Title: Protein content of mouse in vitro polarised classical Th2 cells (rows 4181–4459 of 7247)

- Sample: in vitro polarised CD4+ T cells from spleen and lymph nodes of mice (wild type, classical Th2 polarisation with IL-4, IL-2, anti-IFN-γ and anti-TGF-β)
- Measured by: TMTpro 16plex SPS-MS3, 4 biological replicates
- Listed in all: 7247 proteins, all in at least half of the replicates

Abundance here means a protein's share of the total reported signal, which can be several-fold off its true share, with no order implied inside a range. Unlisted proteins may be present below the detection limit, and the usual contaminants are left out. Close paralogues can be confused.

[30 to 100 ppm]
Abhd6; Aldh3a2; Alg5; Aspm; Coil; Dennd1a; Fam193a; Gemin2; Hmgxb4; Ikbke; Lrrc41; Med13; Mmab; Mvk; Nit1; Parp4; Pde6d; Pms1; Pycr1; Rad51c; Rpusd2; Surf4.
Tram1; Tsc1.

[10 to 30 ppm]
Aagab; Aars2; Adgre5; Adissp; Afg2b; Agap3; Agtpbp1; Ak4; Akap10; Amdhd2; Ankrd27; Appl2; Araf; Arb2a; Arf5; Arfgef3.
Arhgap11a; Arhgap31; Atg3; Atl2; Atp6v0a2; Aven; Baiap2; Bap1; Bcam; Bcl2l13; Bcorl1; Bend3; Bhlhe40; Bmp2k; Bnip3; Bri3bp.
Camsap1; Capn7; Cc2d1a; Ccdc117; Ccdc88a; Ccdc97; Ccnd3; Cd2; Cdca7; Cep135; Cep97; Cers5; Chmp2b; Chmp6; Cnot4; Cnpy3.
Commd2; Commd5; Comp; Cpsf7; Cpt1a; Crim1; Csnk1g3/Csnk1g2; Ctif; Ctsz; Cul7; Cux1; Cwc25; Dcaf7; Dcxr; Dhx57; Dnttip1.
Donson; Dph1; Dph5; Dpp4; Dus2; Eef2k; Eif2ak3; Ell; Ero1b; Exosc1; Eya3; Fanca; Fbxl20; Fbxo30; Fkbp2; Foxp1.
Fra10ac1; Frmd8; Fth1; Fxyd5; Fyn/Yes1; Gimap1; Git1; Gnl3l; Golga1; Golga7; Gpat4; Gpr107; Grn; Guf1; Gzf1; Hip1.
Hira; Hnrnph3; Hps5; Ibtk; Ift25; Igf2bp3; Il2rg; Ing1; Irf3; Isca1; Iscu; Jade2; Jmjd6; Kcnk5; Kif16b; Knl1.
Knstrn; Lif; Llgl1; Lmbrd2; Lpcat3; Lrrc14; Lrrk2; Mafk; Man1b1; Map3k20; Map3k5; Map7; Mapk8ip3; Mast3; Mboat7; Mcat.
Mcub; Mef2d; Melk; Mfn2; Mgat2; Mgll; Mrpl38; Mrpl50; Mrpl58; Mrrf; Msl3; Mtmr1; Mtmr3; Mtpap; Mysm1; Narf.
Ndufaf3; Nol7; Nrde2; Nrp1; Nsa2; Nsl1; Nudt16l1; Oard1; Pafah2; Paip2b; Pam16; Parp10; Parp3; Pdrg1; Pex6; Pim1.
Pip4p1; Pnisr; Polr3g; Ppp6r2; Prdm15; Prelid1; Prkci; Psmf1; Ptpn9; Pus3; Pvr; UPF0488 protein C8orf33 homolog (Q3U6N9); UPF0688 protein C1orf174 homolog (Q80WR5); UPF0415 protein C7orf25 homolog (Q91WD4); UPF0729 protein C18orf32 homolog (Q91WE4); Qrich1.
Qrsl1; Rab8b; Rad1; Rcor2; Relch; Rfxap; Rgcc; Rmdn3; Rnf113a2; rp9; Rpia; Rraga/Rragb; Rrp15; Saraf; Scarb2; Scyl3.
Sde2; Septin8; Serhl; Serpine1; Sgo2a; Sh3bp2; Sirt5; Slain1; Slc25a19; Slc25a24; Slc30a5; Slc38a1; Slfn2; Smg9; Snx19; Spg21.
Sppl2a; Srp9; St6gal1; Stk11ip; Stx6; Tada3; Taf1c; Taf8; Tarbp2; Tbc1d10b; Tcf3; Tcirg1; Tdrp; Tep1; Tex2; Tex264.
Tfb1m; Tmco6; Tmem109; Tmx1; Tp53rkb; Tpmt; Tsen34; Tsr2; Tsr3; Tssc4; Ttc3; Ube2d3/Ube2d2; Ube2j1; Ubl7; Ubn1; Ubxn4.
Uckl1; Ulk3; Unc119b; Vars2; Vps13b; Vps13c; Vti1b; Wdfy1; Wdr48; Xpnpep3; Yeats2; Ythdc1; Zdhhc13; Znf771; Zyg11b.